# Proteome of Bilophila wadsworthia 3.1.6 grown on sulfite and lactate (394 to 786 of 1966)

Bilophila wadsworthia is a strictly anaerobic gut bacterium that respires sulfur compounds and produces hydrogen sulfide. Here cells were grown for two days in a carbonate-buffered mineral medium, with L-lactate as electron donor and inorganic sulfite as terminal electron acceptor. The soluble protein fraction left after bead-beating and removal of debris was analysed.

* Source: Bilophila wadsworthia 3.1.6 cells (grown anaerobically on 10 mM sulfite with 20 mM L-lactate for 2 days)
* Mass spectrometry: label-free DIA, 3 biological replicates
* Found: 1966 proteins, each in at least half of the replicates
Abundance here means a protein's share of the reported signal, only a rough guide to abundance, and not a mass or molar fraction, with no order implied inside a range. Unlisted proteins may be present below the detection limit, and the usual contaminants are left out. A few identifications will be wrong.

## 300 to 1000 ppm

| Gene or accession | Protein name |
| --- | --- |
| 2563289958 | rhodanese-related sulfurtransferase |
| 2563290032 | tryptophan synthase alpha chain |
| 2563290161 | uncharacterized membrane protein YebE (DUF533 family) |
| 2563290176 | Xaa-Pro aminopeptidase |
| 2563290253 | CRISPR type I-F-associated protein Csy2 |
| 2563290326 | uncharacterized protein DUF4125 |
| 2563290462 | F-type H+-transporting ATPase subunit delta |
| 2563290494 | dihydropyrimidinase |
| 2563290514 | molecular chaperone HtpG |
| 2563290712 | aspartate kinase |
| 2563290762 | uncharacterized protein (TIGR02231 family) |
| 2563290778 | nitroreductase |
| 2563290884 | zinc protease |
| 2563290899 | DNA-directed RNA polymerase subunit beta |
| 2563290900 | DNA-directed RNA polymerase subunit beta' |
| 2563290910 | L-threonylcarbamoyladenylate synthase |
| 2563290953 | putative tricarboxylic transport membrane protein |
| 2563291020 | xanthine phosphoribosyltransferase |
| 2563291024 | predicted aconitate hydratase |
| 2563291075 | 4Fe-4S dicluster protein |
| 2563291078 | aspartate aminotransferase |
| 2563291131 | DNA gyrase subunit B |
| 2563291143 | glutamate N-acetyltransferase / amino-acid N-acetyltransferase |
| 2563291179 | [DsrC]-trisulfide reductase subunit M |
| 2563291186 | 3-phosphoshikimate 1-carboxyvinyltransferase |
| 2563291278 | translation initiation factor IF-1 |
| 2563291482 | iron-sulfur cluster protein |
| 2563291491 | ethanolamine utilization cobalamin adenosyltransferase |
| 2563291528 | redox-sensing transcriptional repressor |
| 2563291541 | spoIIIJ-associated protein |
| 2563291581 | pyruvate kinase |
| 2563291637 | membrane fusion protein, multidrug efflux system |
| 2563291666 | ATP-dependent Clp protease ATP-binding subunit ClpB |
| 2563291684 | basic membrane protein A and related proteins |
| 2563291769 | Fe-coproporphyrin III synthase |
| 2563291817 | preprotein translocase subunit SecD |
| 2563291826 | hypothetical protein |
| 2563291888 | 3-oxoacyl-[acyl-carrier-protein] synthase II |
| 2563291923 | predicted amidohydrolase YtcJ |
| 2563291960 | L-seryl-tRNA(Ser) seleniumtransferase |
| 2563292033 | methylmalonyl-CoA mutase cobalamin-binding domain/chain/corrinoid protein of di/trimethylamine methyltransferase |
| 2563292052 | fumarate hydratase subunit alpha |
| 2563292116 | pyruvate carboxylase |
| 2563292151 | tryptophanyl-tRNA synthetase |
| 2563292336 | sec-independent protein translocase protein TatA |
| 2563292350 | uncharacterized protein (TIGR00156 family) |
| 2563292373 | hydrogenase nickel incorporation protein HypB |
| 2563292517 | alpha-2-macroglobulin |
| 2563292531 | 4Fe-4S dicluster protein |
| 2563292568 | RHH-type transcriptional regulator, proline utilization regulon repressor / proline dehydrogenase / delta 1-pyrroline-5-carboxylate dehydrogenase |
| 2563292744 | CRISPR-associated endoribonuclease Cas6/Csy4 subtype I-F |
| 2563292763 | hypothetical protein |
| 2563293018 | NitT/TauT family transport system substrate-binding protein |
| 2563293168 | hypothetical protein |
| 2563293307 | hypothetical protein |
| 2563293328 | pyruvate carboxylase subunit A |
| 2563293359 | alcohol dehydrogenase |
| 2563293468 | Tir chaperone family protein CesT |

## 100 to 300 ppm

| Gene or accession | Description |
| --- | --- |
| 2563289702 | subtilase-type serine protease |
| 2563289797 | predicted TIM-barrel enzyme |
| 2563289809 | hypothetical protein |
| 2563289837 | putative tricarboxylic transport membrane protein |
| 2563289861 | Eco57I restriction-modification methylase |
| 2563289886 | ferrous iron transport protein B |
| 2563289924 | branched-chain amino acid transport system ATP-binding protein |
| 2563289959 | probable pyridine nucleotide-disulfide oxidoreductase |
| 2563289965 | translation initiation factor IF-3 |
| 2563289966 | threonyl-tRNA synthetase |
| 2563289970 | gluconate 2-dehydrogenase gamma chain |
| 2563289973 | glycine reductase complex component B subunit gamma |
| 2563290024 | ethanolamine utilization protein EutL |
| 2563290025 | ethanolamine ammonia-lyase small subunit |
| 2563290030 | phosphoribosylanthranilate isomerase |
| 2563290031 | tryptophan synthase beta chain |
| 2563290049 | pyrimidine operon attenuation protein / uracil phosphoribosyltransferase |
| 2563290051 | 1-acyl-sn-glycerol-3-phosphate acyltransferase |
| 2563290057 | hypothetical protein |
| 2563290064 | ubiquinone/menaquinone biosynthesis C-methylase UbiE |
| 2563290078 | multimeric flavodoxin WrbA |
| 2563290104 | regulator of protease activity HflC (stomatin/prohibitin superfamily) |
| 2563290105 | inner membrane protein |
| 2563290109 | nucleotide-binding universal stress UspA family protein |
| 2563290123 | phenylalanyl-tRNA synthetase beta chain |
| 2563290124 | phenylalanyl-tRNA synthetase alpha chain |
| 2563290154 | protein involved in polysaccharide export with SLBB domain |
| 2563290168 | flavin reductase (DIM6/NTAB) family NADH-FMN oxidoreductase RutF |
| 2563290171 | carbamoyl-phosphate synthase large subunit |
| 2563290180 | aspartate carbamoyltransferase catalytic subunit |
| 2563290192 | uncharacterized protein |
| 2563290193 | DNA topoisomerase I |
| 2563290197 | putative redox-active protein with C_GCAxxG_C_C motif |
| 2563290201 | anti-anti-sigma factor |
| 2563290207 | type III secretion protein L |
| 2563290216 | hypothetical protein |
| 2563290219 | hypothetical protein |
| 2563290220 | secretion system effector C (SseC) family protein |
| 2563290227 | type III secretion protein X |
| 2563290245 | hypothetical protein |
| 2563290319 | HPt (histidine-containing phosphotransfer) domain-containing protein |
| 2563290348 | GTP-binding protein |
| 2563290354 | 2-dehydro-3-deoxy-D-pentonate aldolase |
| 2563290402 | FdrA protein |
| 2563290417 | lysyl-tRNA synthetase, class II |
| 2563290419 | lipoprotein-releasing system ATP-binding protein |
| 2563290420 | outer membrane protein insertion porin family |
| 2563290424 | 3-hydroxyacyl-[acyl-carrier-protein] dehydratase |
| 2563290430 | Fe-S oxidoreductase |
| 2563290434 | formate dehydrogenase iron-sulfur subunit |
| 2563290437 | hypothetical protein |
| 2563290439 | ribosome-associated protein |
| 2563290440 | phenylacetate-CoA ligase |
| 2563290442 | lon-related putative ATP-dependent protease |
| 2563290443 | hydroxymethylbilane synthase |
| 2563290447 | hypothetical protein |
| 2563290456 | K+:H+ antiporter |
| 2563290460 | F-type H+-transporting ATPase subunit gamma |
| 2563290464 | F-type H+-transporting ATPase subunit b |
| 2563290472 | catechol 2,3-dioxygenase-like lactoylglutathione lyase family enzyme |
| 2563290473 | uncharacterized protein (TIGR00255 family) |
| 2563290476 | orotidine-5'-phosphate decarboxylase |
| 2563290489 | putative selenium metabolism hydrolase |
| 2563290493 | cytosine/adenosine deaminase-related metal-dependent hydrolase |
| 2563290495 | putative selenate reductase |
| 2563290497 | xanthine dehydrogenase molybdenum-binding subunit |
| 2563290498 | xanthine dehydrogenase FAD-binding subunit |
| 2563290529 | shikimate dehydrogenase |
| 2563290551 | ROS/MUCR transcriptional regulator protein |
| 2563290587 | TRAP-type transport system periplasmic protein |
| 2563290597 | dynein-related subfamily AAA family protein |
| 2563290601 | rhodanese-related sulfurtransferase |
| 2563290616 | phosphoribosylformimino-5-aminoimidazole carboxamide ribotide isomerase |
| 2563290617 | hypothetical protein |
| 2563290621 | GMP synthase (glutamine-hydrolysing) |
| 2563290622 | IMP dehydrogenase |
| 2563290633 | NADPH-dependent FMN reductase |
| 2563290636 | arylsulfotransferase ASST |
| 2563290686 | hypothetical protein |
| 2563290701 | L-asparaginase |
| 2563290704 | amidase |
| 2563290775 | 2-iminoacetate synthase |
| 2563290786 | adenine deaminase |
| 2563290787 | thiamine-phosphate pyrophosphorylase |
| 2563290794 | hypothetical protein |
| 2563290795 | hypothetical protein |
| 2563290798 | P-type Cu+ transporter |
| 2563290818 | DNA-directed RNA polymerase subunit alpha |
| 2563290840 | small subunit ribosomal protein S19 |
| 2563290876 | hemolysin (HlyC) family protein |
| 2563290892 | transcription termination/antitermination protein NusG |
| 2563290893 | large subunit ribosomal protein L11 |
| 2563290905 | acetolactate synthase I/II/III large subunit |
| 2563290912 | XTP/dITP diphosphohydrolase |
| 2563290925 | imidazole glycerol-phosphate synthase subunit HisF |
| 2563290963 | (2S)-3-sulfopropanediol sulfolyase |
| 2563290970 | uncharacterized protein YaaN involved in tellurite resistance |
| 2563290978 | menaquinone reductase, molybdopterin-binding-like subunit |
| 2563290979 | menaquinone reductase, iron-sulfur cluster-binding subunit |
| 2563290999 | adenosylhomocysteinase |
| 2563291001 | uncharacterized protein DUF6506 |
| 2563291002 | phage gp29-like protein |
| 2563291013 | membrane-bound hydrogenase subunit mbhJ |
| 2563291028 | ribonuclease E |
| 2563291036 | ATP-dependent Clp protease ATP-binding subunit ClpX |
| 2563291037 | ATP-dependent Lon protease |
| 2563291041 | uncharacterized protein |
| 2563291046 | 2-isopropylmalate synthase |
| 2563291048 | phosphatidylserine decarboxylase |
| 2563291057 | phosphoglycolate phosphatase-like HAD superfamily hydrolase |
| 2563291059 | thiamine-monophosphate kinase |
| 2563291071 | heterodisulfide reductase subunit C2 |
| 2563291073 | heterodisulfide reductase subunit A2 |
| 2563291074 | coenzyme F420-reducing hydrogenase delta subunit |
| 2563291076 | NAD(P)H-flavin reductase |
| 2563291079 | glucose-6-phosphate isomerase |
| 2563291085 | ParB family transcriptional regulator, chromosome partitioning protein |
| 2563291091 | CDP-glucose 4,6-dehydratase |
| 2563291094 | putative lipoprotein LppC |
| 2563291100 | phosphoribosylamine---glycine ligase |
| 2563291110 | trypsin-like peptidase |
| 2563291115 | serine/threonine-protein kinase PpkA |
| 2563291120 | uncharacterized protein (DUF302 family) |
| 2563291125 | hypothetical protein |
| 2563291138 | 5'-deoxynucleotidase YfbR-like HD superfamily hydrolase |
| 2563291140 | ribosome-associated protein |
| 2563291150 | quinol monooxygenase YgiN |
| 2563291151 | selenocysteine-specific elongation factor |
| 2563291161 | modulator of FtsH protease HflC |
| 2563291167 | aspartate aminotransferase-like enzyme |
| 2563291173 | 3-hydroxy acid dehydrogenase / malonic semialdehyde reductase |
| 2563291177 | [DsrC]-trisulfide reductase subunit J |
| 2563291178 | [DsrC]-trisulfide reductase subunit K |
| 2563291180 | RsbRD-like negative regulator of sigma factor |
| 2563291188 | tetratricopeptide repeat protein |
| 2563291198 | polar amino acid transport system ATP-binding protein |
| 2563291203 | carboxyaminopropylagmatine decarboxylase |
| 2563291209 | spore coat polysaccharide biosynthesis protein SpsF |
| 2563291238 | L-ascorbate metabolism protein UlaG (beta-lactamase superfamily) |
| 2563291250 | hydroxymethylpyrimidine/phosphomethylpyrimidine kinase |
| 2563291254 | D-alanine-D-alanine ligase |
| 2563291280 | hypothetical protein |
| 2563291292 | TonB family protein |
| 2563291330 | ribonucrease Y |
| 2563291338 | glycolate dehydrogenase iron-sulfur subunit |
| 2563291351 | peptide deformylase |
| 2563291355 | nanoRNase/pAp phosphatase (c-di-AMP/oligoRNAs hydrolase) |
| 2563291364 | valyl-tRNA synthetase |
| 2563291371 | heat shock protein HtpX |
| 2563291387 | ech hydrogenase subunit E |
| 2563291388 | ech hydrogenase subunit D |
| 2563291390 | ech hydrogenase subunit B |
| 2563291429 | cysteinyl-tRNA synthetase |
| 2563291434 | RNA polymerase sigma-32 factor |
| 2563291435 | 5-methyltetrahydrofolate--homocysteine methyltransferase |
| 2563291453 | branched-chain amino acid transport system ATP-binding protein |
| 2563291455 | branched-chain amino acid transport system permease protein |
| 2563291469 | glycerate dehydrogenase |
| 2563291471 | mannose-6-phosphate isomerase-like protein (cupin superfamily) |
| 2563291475 | ABC-type sugar transport system ATPase subunit |
| 2563291480 | glycerol kinase |
| 2563291483 | uncharacterized repeat protein (TIGR04076 family) |
| 2563291488 | microcompartment protein CcmK/EutM |
| 2563291490 | phosphate acetyltransferase |
| 2563291502 | hypothetical protein |
| 2563291510 | zinc ribbon protein |
| 2563291516 | ATP-dependent HslUV protease ATP-binding subunit HslU |
| 2563291542 | YidC/Oxa1 family membrane protein insertase |
| 2563291548 | heavy-metal resistance protein |
| 2563291552 | hypothetical protein |
| 2563291554 | 6-phosphogluconolactonase |
| 2563291567 | small subunit ribosomal protein S21 |
| 2563291569 | DNA mismatch repair protein MutS2 |
| 2563291571 | RNA polymerase primary sigma factor |
| 2563291582 | ethanolamine utilization protein EutJ |
| 2563291584 | methylenetetrahydrofolate reductase (NADH) |
| 2563291592 | recombination protein RecA |
| 2563291593 | hypothetical protein |
| 2563291594 | malonate-semialdehyde dehydrogenase (acetylating) / methylmalonate-semialdehyde dehydrogenase |
| 2563291600 | histidyl-tRNA synthetase |
| 2563291601 | aspartyl-tRNA synthetase |
| 2563291609 | putative FmdB family regulatory protein |
| 2563291611 | orotate phosphoribosyltransferase |
| 2563291614 | Hpt domain-containing protein |
| 2563291618 | L-aspartate semialdehyde sulfurtransferase |
| 2563291623 | hypothetical protein |
| 2563291628 | 8-oxo-dGTP diphosphatase |
| 2563291638 | hydrophobe/amphiphile efflux-1 (HAE1) family protein |
| 2563291652 | glycerol-3-phosphate dehydrogenase subunit C |
| 2563291653 | glycerol-3-phosphate dehydrogenase subunit B |
| 2563291654 | glycerol-3-phosphate dehydrogenase |
| 2563291659 | predicted RNA-binding protein with PUA-like domain |
| 2563291660 | SlyX protein |
| 2563291669 | isoleucyl-tRNA synthetase |
| 2563291672 | tol-pal system protein YbgF |
| 2563291685 | basic membrane protein A and related proteins |
| 2563291691 | hypothetical protein |
| 2563291692 | N-acetyl-gamma-glutamyl-phosphate reductase |
| 2563291693 | uncharacterized protein DUF1844 |
| 2563291695 | 23S rRNA (cytosine1962-C5)-methyltransferase |
| 2563291699 | hydroxylamine reductase |
| 2563291710 | methionyl-tRNA synthetase |
| 2563291714 | AcrR family transcriptional regulator |
| 2563291717 | large subunit ribosomal protein L13 |
| 2563291722 | glutamine synthetase |
| 2563291724 | phage/conjugal plasmid C-4 type zinc finger TraR family protein |
| 2563291726 | acetylornithine/N-succinyldiaminopimelate aminotransferase |
| 2563291727 | dUTP diphosphatase |
| 2563291729 | molybdopterin adenylyltransferase |
| 2563291731 | type III pantothenate kinase |
| 2563291735 | exodeoxyribonuclease VII small subunit |
| 2563291738 | prolyl-tRNA synthetase |
| 2563291740 | HdeA/HdeB family protein |
| 2563291748 | cell division protease FtsH |
| 2563291751 | YbbR domain-containing protein |
| 2563291758 | YebC/PmpR family DNA-binding regulatory protein |
| 2563291765 | phosphoribosylaminoimidazolecarboxamide formyltransferase / IMP cyclohydrolase |
| 2563291772 | siroheme decarboxylase |
| 2563291782 | UDP-glucose 4-epimerase |
| 2563291797 | hypothetical protein |
| 2563291813 | O-acetylhomoserine (thiol)-lyase |
| 2563291815 | hypothetical protein |
| 2563291816 | preprotein translocase subunit YajC |
| 2563291818 | preprotein translocase subunit SecF |
| 2563291828 | hypothetical protein |
| 2563291841 | hypothetical protein |
| 2563291854 | phosphoglycolate phosphatase |
| 2563291874 | nicotinate-nucleotide pyrophosphorylase (carboxylating) |
| 2563291876 | ATP-dependent Lon protease |
| 2563291890 | 3-oxoacyl-[acyl-carrier protein] reductase |
| 2563291895 | aspartate aminotransferase |
| 2563291897 | 16S rRNA (uracil1498-N3)-methyltransferase |
| 2563291905 | hypothetical protein |
| 2563291919 | general secretion pathway protein E |
| 2563291927 | predicted negative regulator of RcsB-dependent stress response |
| 2563291928 | indolepyruvate ferredoxin oxidoreductase, alpha subunit |
| 2563291929 | indolepyruvate ferredoxin oxidoreductase, beta subunit |
| 2563291936 | phenylacetate-coenzyme A ligase PaaK-like adenylate-forming protein |
| 2563291937 | uncharacterized protein (DUF1786 family) |
| 2563291949 | hypothetical protein |
| 2563291950 | hypothetical protein |
| 2563291953 | polar amino acid transport system ATP-binding protein |
| 2563291959 | aspartyl aminopeptidase |
| 2563291961 | dihydrofolate synthase / folylpolyglutamate synthase |
| 2563291975 | cell division protein FtsA |
| 2563291976 | cell division protein FtsZ |
| 2563291977 | uncharacterized protein DUF4851 |
| 2563291983 | threonine aldolase |
| 2563291994 | radical SAM-linked protein/radical SAM family uncharacterized protein |
| 2563292004 | uroporphyrinogen III methyltransferase / synthase |
| 2563292012 | glycolate dehydrogenase FAD-linked subunit |
| 2563292051 | hypothetical protein |
| 2563292053 | fumarate hydratase subunit beta |
| 2563292055 | glutaminyl-tRNA synthetase |
| 2563292061 | signal recognition particle subunit SRP54 |
| 2563292063 | uncharacterized protein |
| 2563292067 | homoserine dehydrogenase |
| 2563292087 | MinD superfamily P-loop ATPase |
| 2563292088 | MinD superfamily P-loop ATPase |
| 2563292101 | histidine kinase/DNA gyrase B/HSP90-like ATPase |
| 2563292109 | nitrate reductase gamma subunit |
| 2563292111 | simple sugar transport system substrate-binding protein |
| 2563292115 | pyruvate, water dikinase |
| 2563292156 | malate dehydrogenase (oxaloacetate-decarboxylating) |
| 2563292158 | glycolate dehydrogenase iron-sulfur subunit |
| 2563292187 | pyruvate, orthophosphate dikinase |
| 2563292197 | acyl carrier protein |
| 2563292201 | DNA-binding FadR family transcriptional regulator |
| 2563292218 | molybdenum transport protein |
| 2563292220 | molybdate transport system substrate-binding protein |
| 2563292271 | metallo-beta-lactamase superfamily protein |
| 2563292275 | NADPH-dependent glutamate synthase beta subunit-like oxidoreductase |
| 2563292280 | NAD(P)-dependent dehydrogenase (short-subunit alcohol dehydrogenase family) |
| 2563292294 | D-methionine transport system ATP-binding protein |
| 2563292298 | nucleoside-diphosphate kinase |
| 2563292300 | DMSO reductase iron-sulfur subunit |
| 2563292301 | molybdopterin guanine dinucleotide-containing S/N-oxide reductase-like protein/DmsA/YnfE family anaerobic dimethyl sulfoxide reductase A subunit |
| 2563292306 | hypothetical protein |
| 2563292309 | 6-phosphofructokinase 1 |
| 2563292311 | peptidoglycan lytic transglycosylase D |
| 2563292325 | ATP-binding protein involved in chromosome partitioning |
| 2563292329 | hypothetical protein |
| 2563292330 | fructose-1,6-bisphosphatase I |
| 2563292342 | acetolactate synthase I/III small subunit |
| 2563292358 | hypothetical protein |
| 2563292361 | arginyl-tRNA synthetase |
| 2563292372 | NAD+ synthetase |
| 2563292381 | lipopolysaccharide export system protein LptA |
| 2563292384 | 2-dehydro-3-deoxyphosphooctonate aldolase (KDO 8-P synthase) |
| 2563292385 | CTP synthase |
| 2563292386 | phosphoribosylformylglycinamidine synthase subunit PurQ / glutaminase |
| 2563292455 | predicted outer membrane repeat protein |
| 2563292473 | phage repressor protein C with HTH and peptisase S24 domain |
| 2563292503 | uncharacterized protein |
| 2563292574 | CI repressor-like protein |
| 2563292602 | ADP-ribosylglycohydrolase |
| 2563292673 | ABC-type uncharacterized transport system substrate-binding protein |
| 2563292678 | 2-iminobutanoate/2-iminopropanoate deaminase |
| 2563292695 | L-asparaginase / beta-aspartyl-peptidase |
| 2563292743 | CRISPR-associated protein Csy3 |
| 2563292755 | putative redox protein |
| 2563292758 | pyridoxine kinase |
| 2563292785 | TRAP-type transport system periplasmic protein |
| 2563292806 | hypothetical protein |
| 2563292865 | putative tricarboxylic transport membrane protein |
| 2563292877 | (R)-2-hydroxyacyl-CoA dehydratese activating ATPase |
| 2563292878 | benzoyl-CoA reductase/2-hydroxyglutaryl-CoA dehydratase subunit BcrC/BadD/HgdB |
| 2563292880 | thioredoxin reductase (NADPH) |
| 2563292947 | putative protein-disulfide isomerase |
| 2563292971 | sirohydrochlorin cobaltochelatase |
| 2563292988 | outer membrane protein, adhesin transport system |
| 2563293020 | DNA-binding PadR family transcriptional regulator |
| 2563293022 | uncharacterized protein |
| 2563293041 | ribonucleoside-triphosphate reductase (formate) |
| 2563293065 | DNA-binding MarR family transcriptional regulator |
| 2563293126 | predicted amidohydrolase YtcJ |
| 2563293128 | NADPH:quinone reductase |
| 2563293130 | cysteine desulfurase |
| 2563293131 | chromate reductase, NAD(P)H dehydrogenase (quinone) |
| 2563293142 | phosphoribosylformylglycinamidine cyclo-ligase |
| 2563293163 | hypothetical protein |
| 2563293170 | ethanolamine utilization protein EutS |
| 2563293174 | molybdopterin converting factor small subunit |
| 2563293223 | regulatory protein CII |
| 2563293277 | regulatory protein CII |
| 2563293292 | hypothetical protein |
| 2563293324 | PAS domain S-box-containing protein |
| 2563293332 | single-strand DNA-binding protein |
| 2563293335 | arylsulfatase A-like enzyme |
| 2563293344 | N-[(2S)-2-amino-2-carboxyethyl]-L-glutamate dehydrogenase |
| 2563293379 | hypothetical protein |
| 2563293380 | hypothetical protein |
| 2563293430 | glutamate carboxypeptidase |
| 2563293452 | ABC-type amino acid transport substrate-binding protein |
| 2563293481 | predicted amidohydrolase YtcJ |